## Labeo rohita ROHU_016329 Collagen alpha-1(XII) chain-like protein

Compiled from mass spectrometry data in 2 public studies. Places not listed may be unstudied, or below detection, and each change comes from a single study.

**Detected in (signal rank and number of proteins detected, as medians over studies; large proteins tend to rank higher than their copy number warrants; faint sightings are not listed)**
• intestine  #8 of 2000 (1 study)
• kidney (Labeo rohita with Edwardsiella tarda)  #290 of 660 (1 study)
• kidney  #540 of 820 (1 study)